# G6PD Glucose-6-phosphate 1-dehydrogenase in Sus scrofa

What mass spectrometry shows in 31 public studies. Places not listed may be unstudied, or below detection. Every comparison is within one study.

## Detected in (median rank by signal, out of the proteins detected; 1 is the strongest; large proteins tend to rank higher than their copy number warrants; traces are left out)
- pancreatic ductal organoids — rank 250 of 8300 (1 study)
- peripheral blood mononuclear cells — rank 220 of 2800 (1 study)
- airway leukocytes — rank 200 of 2400 (1 study)
- oocytes — rank 190 of 1700 (1 study)
- endometrium — rank 340 of 5100 (1 study)
- IPEC-J2 cells — rank 230 of 2000 (1 study)
- lung — rank 280 of 2800 (2 studies, 210 to 360)
- stomach fundus — rank 270 of 2400 (1 study)
- granulosa cells — rank 340 of 3700 (2 studies, 240 to 440)
- breast — rank 330 of 2200 (1 study)
- anterior pituitary cells — rank 610 of 6400 (1 study)
- lung lower lobe — rank 440 of 3200 (1 study)
- small intestine submucosa — rank 280 of 1300 (1 study)
- lung — rank 510 of 4200 (2 studies, 460 to 560)
- lung upper lobe — rank 450 of 2900 (1 study)
- caudate nucleus — rank 680 of 5100 (1 study)
- stomach pylorus — rank 560 of 3000 (1 study)
- IPEC-J2 cells (Sus scrofa with Salmonella enterica) — rank 480 of 2100 (1 study)
- pancreas — rank 920 of 6500 (2 studies, 740 to 1100)
- cerebral cortex — rank 800 of 4600 (1 study)
- proximal colon — rank 730 of 3500 (1 study)
- artery — rank 570 of 2100 (1 study)
- blood plasma — rank 440 of 1000 (1 study)
- distal colon — rank 820 of 3200 (1 study)
- vocal fold — rank 600 of 1600 (1 study)
- cecum — rank 970 of 3500 (1 study)
- duodenum — rank 1000 of 3500 (1 study)
- liver — rank 1300 of 5600 (1 study)
- fermented sausage (Sus scrofa with Lactococcus lactis) — rank 810 of 1900 (1 study)
- right atrium — rank 1400 of 5200 (1 study)
- ileum — rank 1200 of 3300 (1 study)
- jejunum — rank 1300 of 3500 (1 study)
- kidney — rank 1300 of 3300 (1 study)
- left atrium — rank 1700 of 5200 (1 study)
- left ventricle — rank 1800 of 5000 (1 study)
- right ventricle — rank 1900 of 5000 (1 study)
- skeletal muscle — rank 1500 of 3000 (1 study)
- heart — rank 1600 of 2400 (1 study)
- longissimus dorsi muscle — rank 2500 of 5100 (1 study)

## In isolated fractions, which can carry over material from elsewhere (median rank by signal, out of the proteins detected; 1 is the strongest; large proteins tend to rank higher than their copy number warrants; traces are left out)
- seminal plasma, extracellular vesicles — rank 250 of 1700 (3 studies, 180 to 270)
- breast, decellularized extracellular matrix — rank 260 of 1300 (1 study)
- artery, decellularized extracellular matrix — rank 520 of 2400 (1 study)
- gastric parietal cells, tubulovesicles — rank 550 of 2400 (1 study)

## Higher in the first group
- Duchenne muscular dystrophy model (DMD exon 52 deletion) vs wild type, in skeletal muscle (tibialis cranialis) of 3.5-month-old pigs: 2.3-fold (n=3)